uchl1 Ubiquitin carboxyl-terminal hydrolase, Danio rerio [Q7ZTI4]

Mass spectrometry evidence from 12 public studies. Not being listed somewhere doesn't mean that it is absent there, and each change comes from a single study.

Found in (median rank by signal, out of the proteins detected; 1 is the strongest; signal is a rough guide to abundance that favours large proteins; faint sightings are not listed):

- telencephalon  #76 of 700 (1 study)
- tectum and habenula  #120 of 720 (1 study)
- medulla oblongata  #110 of 580 (1 study)
- endothelial cells  #240 of 2000 (1 study)
- larval trunk  #500 of 5700 (1 study)
- larva  #520 of 3700 (2 studies, 440 to 610)
- eye  #680 of 2700 (1 study)
- embryo  #430 of 1000 (2 studies, 190 to 670)
- atrium  #1000 of 5300 (1 study)
- PAC2 cells  #1600 of 6400 (1 study)
- ventricle  #1500 of 5000 (1 study)
- sperm  #1500 of 4700 (1 study)

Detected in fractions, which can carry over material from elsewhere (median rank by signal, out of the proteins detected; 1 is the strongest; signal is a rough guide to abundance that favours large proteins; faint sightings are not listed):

- lens, cortex  #93 of 1600 (1 study)
- lens, nucleus  #120 of 1500 (1 study)

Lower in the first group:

- zebrafish PAC2 embryonic cell line cultured cells; day 28 (late stationary phase) vs day 4 (early exponential phase): 1.6× (n=3)